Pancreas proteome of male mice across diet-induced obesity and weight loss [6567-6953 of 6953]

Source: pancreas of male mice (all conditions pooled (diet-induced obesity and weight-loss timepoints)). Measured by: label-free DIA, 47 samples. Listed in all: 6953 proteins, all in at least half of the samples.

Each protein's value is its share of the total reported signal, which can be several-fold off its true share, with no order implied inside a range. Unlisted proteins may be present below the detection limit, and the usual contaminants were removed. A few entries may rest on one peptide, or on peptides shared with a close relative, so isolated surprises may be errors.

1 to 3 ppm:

| gene | name |
| --- | --- |
| Alox12 | Polyunsaturated fatty acid lipoxygenase ALOX12 |
| Alox15 | Polyunsaturated fatty acid lipoxygenase ALOX15 |
| Arhgap44 | Rho GTPase-activating protein 44 |
| Atg13 | Autophagy-related protein 13 |
| Atp7a | Copper-transporting ATPase 1 |
| Casc3 | Protein CASC3 |
| Ccdc97 | Coiled-coil domain-containing protein 97 |
| Cdk5rap2 | CDK5 regulatory subunit-associated protein 2 |
| Coa6 | Cytochrome c oxidase assembly factor 6 homolog |
| Dnmt3a | DNA (cytosine-5)-methyltransferase 3A |
| Edrf1 | Erythroid differentiation-related factor 1 |
| Fam76b | Protein FAM76B |
| Fbxo38 | F-box only protein 38 |
| Hmg20a | High mobility group protein 20A |
| Ifi27l2b | Interferon alpha-inducible protein 27-like protein 2B |
| Ift81 | Intraflagellar transport protein 81 homolog |
| Jcad | Junctional cadherin 5-associated protein |
| Mink1 | Misshapen-like kinase 1 |
| Mlx | Max-like protein X |
| Nhej1 | Non-homologous end-joining factor 1 |
| Oog2 | Oogenesin-2 |
| Pdzk1 | Na(+)/H(+) exchange regulatory cofactor NHE-RF3 |
| Rassf2 | Ras association domain-containing protein 2 |
| Rbm12b2/Rbm12b1 | RNA-binding protein 12B-B |
| Rfc5 | Replication factor C subunit 5 |
| Rlim | E3 ubiquitin-protein ligase RLIM |
| Rtn1 | Reticulon-1 |
| Sash3 | SAM and SH3 domain-containing protein 3 |
| Slc23a3 | Solute carrier family 23 member 3 |
| Slc35e3 | Solute carrier family 35 member E3 |
| Snx24 | Sorting nexin-24 |
| Syn1 | Synapsin-1 |
| Tceal3 | Transcription elongation factor A protein-like 3 |
| Tcf12 | Transcription factor 12 |
| Tnnc2 | Troponin C, skeletal muscle |
| Tor2a | Torsin-2A |
| Ubn2 | Ubinuclein-2 |
| Utp23 | rRNA-processing protein UTP23 homolog |

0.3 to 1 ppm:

| gene name | protein |
| --- | --- |
| Acsm3 | Acyl-coenzyme A synthetase ACSM3, mitochondrial |
| Add2 | Beta-adducin |
| Adipor2 | Adiponectin receptor protein 2 |
| Akt3 | RAC-gamma serine/threonine-protein kinase |
| Aldh1a3 | Retinaldehyde dehydrogenase 3 |
| Als2cl | ALS2 C-terminal-like protein |
| Amd2/Amd1 | S-adenosylmethionine decarboxylase proenzyme 2 |
| Anapc7 | Anaphase-promoting complex subunit 7 |
| Ankrd44 | Serine/threonine-protein phosphatase 6 regulatory ankyrin repeat subunit B |
| Ap5z1 | AP-5 complex subunit zeta-1 |
| Apaf1 | Apoptotic protease-activating factor 1 |
| Arel1 | Apoptosis-resistant E3 ubiquitin protein ligase 1 |
| Arhgap32 | Rho GTPase-activating protein 32 |
| Arhgef10 | Rho guanine nucleotide exchange factor 10 |
| Arhgef25 | Rho guanine nucleotide exchange factor 25 |
| Arhgef37 | Rho guanine nucleotide exchange factor 37 |
| Arhgef6 | Rho guanine nucleotide exchange factor 6 |
| Arid4a | AT-rich interactive domain-containing protein 4A |
| Arid4b | AT-rich interactive domain-containing protein 4B |
| Ark2n | Protein ARK2N |
| Baz2a | Bromodomain adjacent to zinc finger domain protein 2A |
| Bicd2 | Protein bicaudal D homolog 2 |
| Bid | BH3-interacting domain death agonist |
| Bmp7 | Bone morphogenetic protein 7 |
| Bod1l | Biorientation of chromosomes in cell division protein 1-like 1 |
| Bola3 | BolA-like protein 3 |
| Brat1 | Integrator complex assembly factor BRAT1 |
| Btd | Biotinidase |
| C2 | Complement C2 |
| Cacnb2 | Voltage-dependent L-type calcium channel subunit beta-2 |
| Cadm3 | Cell adhesion molecule 3 |
| Camsap1 | Calmodulin-regulated spectrin-associated protein 1 |
| Castor2/Castor1 | Cytosolic arginine sensor for mTORC1 subunit 2 |
| Cbx6 | Chromobox protein homolog 6 |
| Ccdc126 | Coiled-coil domain-containing protein 126 |
| Ccnd2 | G1/S-specific cyclin-D2 |
| Ccnd3 | G1/S-specific cyclin-D3 |
| Cdc42bpa | Serine/threonine-protein kinase MRCK alpha |
| Cend1 | Cell cycle exit and neuronal differentiation protein 1 |
| Cep170 | Centrosomal protein of 170 kDa |
| Cep350 | Centrosome-associated protein 350 |
| Cep85 | Centrosomal protein of 85 kDa |
| Cep97 | Centrosomal protein of 97 kDa |
| Cir1 | Corepressor interacting with RBPJ 1 |
| Clasrp | CLK4-associating serine/arginine rich protein |
| Clec14a | C-type lectin domain family 14 member A |
| Clip2 | CAP-Gly domain-containing linker protein 2 |
| Cop1 | E3 ubiquitin-protein ligase COP1 |
| Cpeb3 | Cytoplasmic polyadenylation element-binding protein 3 |
| Cpeb4 | Cytoplasmic polyadenylation element-binding protein 4 |
| Cptp | Ceramide-1-phosphate transfer protein |
| Crtc2 | CREB-regulated transcription coactivator 2 |
| Csmd1 | CUB and sushi domain-containing protein 1 |
| Ctnna2 | Catenin alpha-2 |
| Cttnbp2nl | CTTNBP2 N-terminal-like protein |
| Cuedc1 | CUE domain-containing protein 1 |
| Cul7 | Cullin-7 |
| Cyp2c70 | Cytochrome P450 2C70 |
| Dars2 | Aspartate--tRNA ligase, mitochondrial |
| Dcaf10 | DDB1- and CUL4-associated factor 10 |
| Dclk1 | Serine/threonine-protein kinase DCLK1 |
| Dclk2 | Serine/threonine-protein kinase DCLK2 |
| Dennd1a | DENN domain-containing protein 1A |
| Dmac2 | Distal membrane-arm assembly complex protein 2 |
| Dnah1 | Dynein axonemal heavy chain 1 |
| Dnmt1 | DNA (cytosine-5)-methyltransferase 1 |
| Dock4 | Dedicator of cytokinesis protein 4 |
| Dus1l | tRNA-dihydrouridine(16/17) synthase [NAD(P)(+)]-like |
| Dvl2 | Segment polarity protein dishevelled homolog DVL-2 |
| Elf1 | ETS-related transcription factor Elf-1 |
| Emsy | BRCA2-interacting transcriptional repressor EMSY |
| Ep400 | E1A-binding protein p400 |
| Epx | Eosinophil peroxidase |
| Ercc1 | DNA excision repair protein ERCC-1 |
| Erg | Transcriptional regulator ERG |
| Esp22 | Exocrine gland-secreted peptide 22 |
| Ess2 | Splicing factor ESS-2 homolog |
| Fam117b | Protein FAM117B |
| Fam167a | Protein FAM167A |
| Fam174a | Membrane protein FAM174A |
| Fam219b | Protein FAM219B |
| Fbxl8 | F-box/LRR-repeat protein 8 |
| Fbxw11 | F-box/WD repeat-containing protein 11 |
| Fem1al/Fem1aa | Protein fem-1 homolog A-like |
| Fem1b | Protein fem-1 homolog B |
| Fgf21 | Fibroblast growth factor 21 |
| Fhip2b | FHF complex subunit HOOK-interacting protein 2B |
| Filip1l | Filamin A-interacting protein 1-like |
| Foxj3 | Forkhead box protein J3 |
| Fyttd1 | UAP56-interacting factor |
| Gas7 | Growth arrest-specific protein 7 |
| Gcfc2 | Intron Large complex component GCFC2 |
| Glcci1 | Glucocorticoid-induced transcript 1 protein |
| Glp1r | Glucagon-like peptide 1 receptor |
| Gnpat | Dihydroxyacetone phosphate acyltransferase |
| Gpbp1 | Vasculin |
| Gpr39 | G-protein coupled receptor 39 |
| Grap2 | GRB2-related adaptor protein 2 |
| Grhl2 | Grainyhead-like protein 2 homolog |
| Gstcd | Glutathione S-transferase C-terminal domain-containing protein |
| Gtf2h3 | General transcription factor IIH subunit 3 |
| Gtf2h4 | General transcription factor IIH subunit 4 |
| Gtpbp6 | Putative GTP-binding protein 6 |
| Gxylt1 | Glucoside xylosyltransferase 1 |
| H2-DMb1 | Class II histocompatibility antigen, M beta 1 chain |
| Habp2 | Factor VII-activating protease |
| Hat1 | Histone acetyltransferase type B catalytic subunit |
| Hdac4 | Histone deacetylase 4 |
| Heatr5a | HEAT repeat-containing protein 5A |
| Heph | Hephaestin |
| Herc2 | E3 ubiquitin-protein ligase HERC2 |
| Hmgn3 | High mobility group nucleosome-binding domain-containing protein 3 |
| Hps5 | BLOC-2 complex member HPS5 |
| Hyi | Putative hydroxypyruvate isomerase |
| Ifit3 | Interferon-induced protein with tetratricopeptide repeats 3 |
| Ift57 | Intraflagellar transport protein 57 homolog |
| Igh-VJ558 | Ig heavy chain V region 108A |
| Igsf3 | Immunoglobulin superfamily member 3 |
| Impact | Protein IMPACT |
| Ina | Alpha-internexin |
| Iqcb1 | IQ calmodulin-binding motif-containing protein 1 |
| Irak2 | Interleukin-1 receptor-associated kinase-like 2 |
| Ireb2 | Iron-responsive element-binding protein 2 |
| Itgal | Integrin alpha-L |
| Jmjd1c | Probable JmjC domain-containing histone demethylation protein 2C |
| Kansl2 | KAT8 regulatory NSL complex subunit 2 |
| Katna1 | Katanin p60 ATPase-containing subunit A1 |
| Kazn | Kazrin |
| Kbtbd11 | Kelch repeat and BTB domain-containing protein 11 |
| Kctd10 | BTB/POZ domain-containing adapter for CUL3-mediated RhoA degradation protein 3 |
| Kdm6a | Lysine-specific demethylase 6A |
| Klhdc2 | Kelch domain-containing protein 2 |
| Kmt2a | Histone-lysine N-methyltransferase 2A |
| Kmt2b | Histone-lysine N-methyltransferase 2B |
| Lgr5 | Leucine-rich repeat-containing G-protein coupled receptor 5 |
| Lhpp | Phospholysine phosphohistidine inorganic pyrophosphate phosphatase |
| Lpcat2 | Lysophosphatidylcholine acyltransferase 2 |
| Ltbp1 | Latent-transforming growth factor beta-binding protein 1 |
| Lzts3 | Leucine zipper putative tumor suppressor 3 |
| Man1b1 | Endoplasmic reticulum mannosyl-oligosaccharide 1,2-alpha-mannosidase |
| Mapk8ip3 | C-Jun-amino-terminal kinase-interacting protein 3 |
| Mapkap1 | Target of rapamycin complex 2 subunit MAPKAP1 |
| Mast4 | Microtubule-associated serine/threonine-protein kinase 4 |
| Matcap1 | Microtubule-associated tyrosine carboxypeptidase 1 |
| Mbtd1 | MBT domain-containing protein 1 |
| Mcmbp | Mini-chromosome maintenance complex-binding protein |
| Mcrs1 | Microspherule protein 1 |
| Med1 | Mediator of RNA polymerase II transcription subunit 1 |
| Med24 | Mediator of RNA polymerase II transcription subunit 24 |
| Med8 | Mediator of RNA polymerase II transcription subunit 8 |
| Men1 | Menin |
| Mfsd9 | Major facilitator superfamily domain-containing protein 9 |
| Mogat2 | 2-acylglycerol O-acyltransferase 2 |
| Morc2a | ATPase MORC2A |
| Mospd3 | Motile sperm domain-containing protein 3 |
| Mpg | DNA-3-methyladenine glycosylase |
| Mrm1 | rRNA methyltransferase 1, mitochondrial |
| Mrtfa | Myocardin-related transcription factor A |
| Myh1 | Myosin-1 |
| Nbn | Nibrin |
| Ndufaf6 | NADH dehydrogenase (ubiquinone) complex I, assembly factor 6 |
| Nek3 | Serine/threonine-protein kinase Nek3 |
| Nlrp1b | NACHT, LRR and PYD domains-containing protein 1b allele 2 |
| Nmnat1 | Nicotinamide/nicotinic acid mononucleotide adenylyltransferase 1 |
| Nod1 | Nucleotide-binding oligomerization domain-containing protein 1 |
| Obp1a | Odorant-binding protein 1a |
| Ogfod2 | 2-oxoglutarate and iron-dependent oxygenase domain-containing protein 2 |
| Ogfrl1 | Opioid growth factor receptor-like protein 1 |
| Orc4 | Origin recognition complex subunit 4 |
| Orm2 | Alpha-1-acid glycoprotein 2 |
| Osbpl5 | Oxysterol-binding protein-related protein 5 |
| P01787 | Ig heavy chain V regions TEPC 15/S107/HPCM1/HPCM2/HPCM3 |
| Parm1 | Prostate androgen-regulated mucin-like protein 1 homolog |
| Parp10 | Protein mono-ADP-ribosyltransferase PARP10 |
| Parp2 | Poly [ADP-ribose] polymerase 2 |
| Pclo | Protein piccolo |
| Pdgfrb | Platelet-derived growth factor receptor beta |
| Peak1 | Inactive tyrosine-protein kinase PEAK1 |
| Pex11b | Peroxisomal membrane protein 11B |
| Pex13 | Peroxisomal membrane protein PEX13 |
| Phf14 | PHD finger protein 14 |
| Phf6 | PHD finger protein 6 |
| Phip | PH-interacting protein |
| Phyhd1 | Phytanoyl-CoA dioxygenase domain-containing protein 1 |
| Pias4 | E3 SUMO-protein ligase PIAS4 |
| Pja1 | E3 ubiquitin-protein ligase Praja-1 |
| Pkd1l3 | Polycystin-1-like protein 3 |
| Pkia | cAMP-dependent protein kinase inhibitor alpha |
| Plau | Urokinase-type plasminogen activator |
| Plcxd3 | PI-PLC X domain-containing protein 3 |
| Plxna1 | Plexin-A1 |
| Poc5 | Centrosomal protein POC5 |
| Pof1b | Protein POF1B |
| Pole3 | DNA polymerase epsilon subunit 3 |
| Ppm1e | Protein phosphatase 1E |
| Prex1 | Phosphatidylinositol 3,4,5-trisphosphate-dependent Rac exchanger 1 protein |
| Prkar1b | cAMP-dependent protein kinase type I-beta regulatory subunit |
| Prpf40b | Pre-mRNA-processing factor 40 homolog B |
| Q8BP99 | UPF0500 protein C1orf216 homolog |
| Rab28 | Ras-related protein Rab-28 |
| Rad9a | Cell cycle checkpoint control protein RAD9A |
| Rapgef5 | Rap guanine nucleotide exchange factor 5 |
| Rassf8 | Ras association domain-containing protein 8 |
| Rb1cc1 | RB1-inducible coiled-coil protein 1 |
| Rbis | Ribosomal biogenesis factor |
| Rbm15b | Putative RNA-binding protein 15B |
| Rbm45 | RNA-binding protein 45 |
| Rhoj | Rho-related GTP-binding protein RhoJ |
| Rif1 | Telomere-associated protein RIF1 |
| Ring1 | E3 ubiquitin-protein ligase RING1 |
| Rit1 | GTP-binding protein Rit1 |
| Rmdn2 | Regulator of microtubule dynamics protein 2 |
| Rnpepl1 | Aminopeptidase RNPEPL1 |
| Ror2 | Tyrosine-protein kinase transmembrane receptor ROR2 |
| Rpain | RPA-interacting protein |
| Rpusd1 | RNA pseudouridylate synthase domain-containing protein 1 |
| Rsrp1 | Arginine/serine-rich protein 1 |
| Rwdd2a | RWD domain-containing protein 2A |
| Samd9l | Sterile alpha motif domain-containing protein 9-like |
| Secisbp2l | Selenocysteine insertion sequence-binding protein 2-like |
| Setd1a | Histone-lysine N-methyltransferase SETD1A |
| Sh3bp4 | SH3 domain-binding protein 4 |
| Shank3 | SH3 and multiple ankyrin repeat domains protein 3 |
| Six5 | Homeobox protein SIX5 |
| Slc10a5 | Sodium/bile acid cotransporter 5 |
| Slc16a10 | Monocarboxylate transporter 10 |
| Slc26a11 | Sodium-independent sulfate anion transporter |
| Slc28a3 | Solute carrier family 28 member 3 |
| Slc2a8 | Solute carrier family 2, facilitated glucose transporter member 8 |
| Slc35e2a | Solute carrier family 35 member E2A |
| Slc36a4 | Neutral amino acid uniporter 4 |
| Slc43a3 | Equilibrative nucleobase transporter 1 |
| Slc6a6 | Sodium- and chloride-dependent taurine transporter |
| Smyd2 | N-lysine methyltransferase SMYD2 |
| Snip1 | Smad nuclear-interacting protein 1 |
| Snx29 | Sorting nexin-29 |
| Sowahc | Ankyrin repeat domain-containing protein SOWAHC |
| Sp2 | Transcription factor Sp2 |
| Spg11 | Spatacsin |
| Spns1 | Protein spinster homolog 1 |
| Sprtn | DNA-dependent metalloprotease SPRTN |
| St3gal4 | CMP-N-acetylneuraminate-beta-galactosamide-alpha-2,3-sialyltransferase 4 |
| Stk10 | Serine/threonine-protein kinase 10 |
| Syn3 | Synapsin-3 |
| Sypl2 | Synaptophysin-like protein 2 |
| Taf1 | Transcription initiation factor TFIID subunit 1 |
| TCAIM | T-cell activation inhibitor, mitochondrial |
| Tceal5 | Transcription elongation factor A protein-like 5 |
| Tdp1 | Tyrosyl-DNA phosphodiesterase 1 |
| Thap4 | Peroxynitrite isomerase THAP4 |
| Tmco3 | Transmembrane and coiled-coil domain-containing protein 3 |
| Tmco4 | Transmembrane and coiled-coil domain-containing protein 4 |
| Tmem163 | Transmembrane protein 163 |
| Tmem176a | Transmembrane protein 176A |
| Tmem38a | Trimeric intracellular cation channel type A |
| Tmem51 | Transmembrane protein 51 |
| Tnip1 | TNFAIP3-interacting protein 1 |
| Tnrc6a | Trinucleotide repeat-containing gene 6A protein |
| Tnrc6c | Trinucleotide repeat-containing gene 6C protein |
| Togaram1 | TOG array regulator of axonemal microtubules protein 1 |
| Top2a | DNA topoisomerase 2-alpha |
| Topbp1 | DNA topoisomerase 2-binding protein 1 |
| Tprn | Taperin |
| Tpsb2 | Tryptase beta-2 |
| Trim24 | Transcription intermediary factor 1-alpha |
| Trim44 | Tripartite motif-containing protein 44 |
| Trmt11 | tRNA (guanine(10)-N(2))-methyltransferase TRMT11 |
| Ttc19 | Tetratricopeptide repeat protein 19, mitochondrial |
| Tubgcp4 | Gamma-tubulin complex component 4 |
| Tubgcp5 | Gamma-tubulin complex component 5 |
| Tut4 | Terminal uridylyltransferase 4 |
| Tyms | Thymidylate synthase |
| Ubash3b | Ubiquitin-associated and SH3 domain-containing protein B |
| Ulk1 | Serine/threonine-protein kinase ULK1 |
| Unc119 | Protein unc-119 homolog A |
| Usb1 | U6 snRNA phosphodiesterase 1 |
| Usp25 | Ubiquitin carboxyl-terminal hydrolase 25 |
| Usp34 | Ubiquitin carboxyl-terminal hydrolase 34 |
| Usp45 | Ubiquitin carboxyl-terminal hydrolase 45 |
| Uvrag | UV radiation resistance-associated protein |
| Wdr47 | WD repeat-containing protein 47 |
| Wwc1 | Protein KIBRA |
| Xiap | E3 ubiquitin-protein ligase XIAP |
| Xpo6 | Exportin-6 |
| Ydjc | Carbohydrate deacetylase |
| Yeats4 | YEATS domain-containing protein 4 |
| Zfpm1 | Zinc finger protein ZFPM1 |
| Zfx | Zinc finger X-chromosomal protein |
| Zfyve26 | Zinc finger FYVE domain-containing protein 26 |
| Zmat3 | Zinc finger matrin-type protein 3 |
| Zmym4 | Zinc finger MYM-type protein 4 |
| Znf511 | Zinc finger protein 511 |
| Znf629 | Zinc finger protein 629 |

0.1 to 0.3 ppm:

| gene | name |
| --- | --- |
| Arhgap31 | Rho GTPase-activating protein 31 |
| Arhgef15 | Rho guanine nucleotide exchange factor 15 |
| Banp | Protein BANP |
| Bap1 | Ubiquitin carboxyl-terminal hydrolase BAP1 |
| Card10 | Caspase recruitment domain-containing protein 10 |
| Cep41 | Centrosomal protein of 41 kDa |
| Chmp1b1 | Charged multivesicular body protein 1B1 |
| Ddr2 | Discoidin domain-containing receptor 2 |
| Dnajc28 | DnaJ homolog subfamily C member 28 |
| Ep300 | Histone acetyltransferase p300 |
| Fbxo28 | F-box only protein 28 |
| Hbp1 | HMG box-containing protein 1 |
| Hirip3 | HIRA-interacting protein 3 |
| Ift74 | Intraflagellar transport protein 74 homolog |
| Ing1 | Inhibitor of growth protein 1 |
| Krcc1 | Lysine-rich coiled-coil protein 1 |
| Lrrc75a | Leucine-rich repeat-containing protein 75A |
| Mlh1 | DNA mismatch repair protein Mlh1 |
| Mtrr | Methionine synthase reductase |
| Myzap | Myocardial zonula adherens protein |
| Napepld | N-acyl-phosphatidylethanolamine-hydrolyzing phospholipase D |
| Narf | Nuclear prelamin A recognition factor |
| Neu2 | Sialidase-2 |
| Optn | Optineurin |
| Pde11a | Dual 3',5'-cyclic-AMP and -GMP phosphodiesterase 11A |
| Pde1c | Dual specificity calcium/calmodulin-dependent 3',5'-cyclic nucleotide phosphodiesterase 1C |
| Ptprb | Receptor-type tyrosine-protein phosphatase beta |
| R3hcc1l | Coiled-coil domain-containing protein R3HCC1L |
| Rcor3 | REST corepressor 3 |
| Rsrc2 | Arginine/serine-rich coiled-coil protein 2 |
| Setx | Probable helicase senataxin |
| Sh3bp1 | SH3 domain-binding protein 1 |
| Shq1 | Protein SHQ1 homolog |
| Slc19a2 | Thiamine transporter 1 |
| Snx32 | Sorting nexin-32 |
| Spats2 | Spermatogenesis-associated serine-rich protein 2 |
| Taf5 | Transcription initiation factor TFIID subunit 5 |
| Tlk2 | Serine/threonine-protein kinase tousled-like 2 |
| Trim33 | E3 ubiquitin-protein ligase TRIM33 |
| Yaf2 | YY1-associated factor 2 |
| Zbp1 | Z-DNA-binding protein 1 |
| Zcchc7 | Zinc finger CCHC domain-containing protein 7 |
| Znf106 | Zinc finger protein 106 |
| Znf276 | Zinc finger protein 276 |
| Znf318 | Zinc finger protein 318 |
| Znf503 | Zinc finger protein 503 |
| Znf703 | Zinc finger protein 703 |

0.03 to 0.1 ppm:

| id | description |
| --- | --- |
| Grk5 | G protein-coupled receptor kinase 5 |
| Nos1ap | Carboxyl-terminal PDZ ligand of neuronal nitric oxide synthase protein |
| P01750 | Ig heavy chain V region 102 |
| Rasa2 | Ras GTPase-activating protein 2 |
| Rorc | Nuclear receptor ROR-gamma |
| Shroom4 | Protein Shroom4 |
| Tmem25 | Transmembrane protein 25 |
| Trpm7 | Transient receptor potential cation channel subfamily M member 7 |
| Zbtb42 | Zinc finger and BTB domain-containing protein 42 |